Hemicentin-1 (Hmcn1), Mus musculus

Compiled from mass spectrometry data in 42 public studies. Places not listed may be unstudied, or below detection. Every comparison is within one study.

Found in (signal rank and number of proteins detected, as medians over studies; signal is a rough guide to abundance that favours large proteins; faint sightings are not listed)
- pelvis; rank 71 of 6100 (1 study)
- forearm bone; rank 85 of 6400 (1 study)
- femur; rank 120 of 6200 (1 study)
- tenocytes; rank 170 of 6200 (1 study)
- blood plasma; rank 530 of 2400 (1 study)
- amniotic fluid; rank 300 of 530 (1 study)
- cone photoreceptors; rank 470 of 1100 (1 study)
- cortical GFP-negative cells; rank 1000 of 4700 (1 study)
- anterior presomitic mesoderm; rank 1300 of 7800 (1 study)
- lung fibroblasts; rank 1400 of 7100 (1 study)
- posterior presomitic mesoderm; rank 1600 of 7800 (1 study)
- embryo head; rank 1600 of 7400 (1 study)
- right ventricle; rank 1700 of 5100 (1 study)
- cerebral microvessels; rank 1500 of 2300 (1 study)
- lung; rank 2600 of 6300 (11 studies, middle half 1800 to 3600)
- glomeruli; rank 3500 of 9700 (1 study)
- skin; rank 2600 of 5400 (2 studies, 1200 to 4100)
- blood myeloid cells; rank 2900 of 6000 (1 study)
- spleen; rank 3500 of 7500 (7 studies, 970 to 5600)
- bone marrow-derived macrophages; rank 2900 of 4600 (2 studies, 1700 to 4200)
- bone marrow; rank 3800 of 6200 (1 study)
- retina; rank 3900 of 6100 (1 study)
- heart; rank 3700 of 5500 (3 studies, 3000 to 4000)
- somites; rank 4400 of 7500 (1 study)
- stomach; rank 4900 of 7700 (3 studies, 3600 to 5600)
- muscle stem cells; rank 4800 of 6900 (1 study)

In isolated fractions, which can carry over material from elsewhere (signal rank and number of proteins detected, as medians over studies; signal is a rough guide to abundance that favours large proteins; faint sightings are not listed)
- Melan-a cells, culture medium; rank 120 of 850 (1 study)
- Tm1 cells, culture medium; rank 130 of 940 (1 study)
- dermal microvascular endothelial cells, extracellular vesicles; rank 460 of 3300 (1 study)
- cancer-associated fibroblasts, culture medium; rank 540 of 3400 (1 study)
- primary hepatocytes, culture medium; rank 800 of 2900 (1 study)
- brain endothelial cells, extracellular vesicles; rank 1100 of 4900 (1 study)

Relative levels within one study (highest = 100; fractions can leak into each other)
- brain 100, lung 69, spleen 64, bone marrow 58, down to large intestine 24
- fractions of neural stem cells: cytosol 100, whole 50, nucleus 10

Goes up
- primary B cells from mouse lymph nodes | MYCi361 vs untreated, both activated | 1.8-fold (n=3)
- decellularized extracellular matrix of colon from mice | DSS colitis day 10 vs healthy | 1.7-fold (n=5)
- lung tissue of mice | bleomycin-induced fibrosis at day 28 vs healthy day 0 | 1.6-fold (n=4)
- quiescent primary lung fibroblasts from mice, grown to confluence in culture | 32 °C vs 37 °C, both in 350 mOsm/l medium | 1.7-fold (n=2)

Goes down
- B cells purified from lymph nodes of adult C57BL/6 mice | anti-CD40 + IL-4 (40 h) vs naive | quantified only in naive (n=3)
- B cells purified from lymph nodes of adult C57BL/6 mice | anti-IgM (40 h) vs naive | 4.2-fold (n=3)
- B cells purified from lymph nodes of adult C57BL/6 mice | anti-IgM + anti-CD40 (40 h) vs naive | 6-fold (n=3)
- B cells purified from lymph nodes of adult C57BL/6 mice | anti-IgM + anti-CD40 + IL-4 (40 h) vs naive | 2.4-fold (n=3)
- B cells purified from lymph nodes of adult C57BL/6 mice | anti-IgM + IL-4 (40 h) vs naive | 2.2-fold (n=3)
- decellularized extracellular matrix of colon from mice | DSS colitis day 80 vs healthy | 2.1-fold (n=5)
- primary hepatocytes isolated from liver of adult male C57BL/6NTac mice and 2D-cultured vs liver of adult male C57BL/6NTac mice | 24 h 2D culture of primary hepatocytes vs whole liver | 2.3-fold (n=8)
- spleen of C57BL/6J mice | 4 weeks vs 1 week of age | 2.8-fold (n=10)

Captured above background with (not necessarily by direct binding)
- Cplx4 peptide affinity purifications from detergent extracts of adult mouse retina | wild-type Cplx4 peptide pull-down vs SNARE-binding-deficient mutant Cplx4 peptide pull-down | 2.5-fold (n=6, technical repeats)

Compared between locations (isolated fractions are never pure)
- mouse neural stem cells | nucleus vs whole cell input | 4.8-fold lower (n=4)
- mouse neural stem cells | nucleus vs cytosol | 9.9-fold lower (n=4)